# Atp1b2 (Sodium/potassium-transporting ATPase subunit beta-2), Rattus norvegicus

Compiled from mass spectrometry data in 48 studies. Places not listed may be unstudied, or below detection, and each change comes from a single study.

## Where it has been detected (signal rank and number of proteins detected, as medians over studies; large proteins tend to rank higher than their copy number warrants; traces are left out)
* cerebellum molecular layer | #110 of 5100 (1 study)
* cerebellar white matter | #110 of 4900 (1 study)
* spinal cord | #110 of 5500 (4 studies, 76 to 140)
* trigeminal ganglion | #150 of 4800 (1 study)
* brain | #180 of 2800 (7 studies, 91 to 480)
* spinal dorsal horn | #140 of 1700 (1 study)
* neocortex | #220 of 3300 (1 study)
* hippocampus | #280 of 4000 (11 studies, middle half 220 to 360)
* medial amygdala | #350 of 4500 (1 study)
* nucleus accumbens | #430 of 5900 (2 studies, 270 to 590)
* cerebral cortex | #380 of 3900 (1 study)
* retina | #150 of 520 (2 studies, 120 to 170)
* frontal cortex | #560 of 5800 (2 studies, 250 to 870)
* cochlea | #390 of 2000 (1 study)
* blood | #370 of 1400 (1 study)
* ependymal cells | #360 of 1100 (1 study)
* medial prefrontal cortex | #730 of 4500 (1 study)
* lateral septum | #770 of 3800 (1 study)
* skeletal muscle | #530 of 1700 (1 study)
* cortical neurons | #1400 of 3300 (2 studies, 980 to 1800)
* oligodendrocyte precursor cells | #2000 of 3400 (1 study)
* neurointermediate lobe of pituitary | #3400 of 7400 (2 studies, 2500 to 4200)

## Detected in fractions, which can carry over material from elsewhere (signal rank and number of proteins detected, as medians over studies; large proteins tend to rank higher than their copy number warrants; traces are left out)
* cortical neurons, cell surface | #16 of 830 (1 study)
* hippocampus, synaptoneurosomes | #160 of 3800 (1 study)
* striatum, membranes | #240 of 2400 (1 study)
* hippocampus, synaptosomes | #270 of 2100 (1 study)
* frontal cortex, synaptosomes | #550 of 6700 (1 study)
* brain, synaptic vesicles | #400 of 2300 (2 studies, 210 to 590)
* prefrontal cortex, synaptosomes | #520 of 1800 (1 study)

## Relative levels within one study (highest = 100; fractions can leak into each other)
* brain 100, skeletal muscle 20, spleen 1

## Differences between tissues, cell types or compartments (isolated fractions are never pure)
* brain vs liver, in Rattus norvegicus: quantified only in brain (n=3)
* liver vs brain, in Rattus norvegicus: quantified only in brain (n=8, technical repeats)
* skeletal muscle vs heart, in Rattus norvegicus: quantified only in muscle (n=8, technical repeats)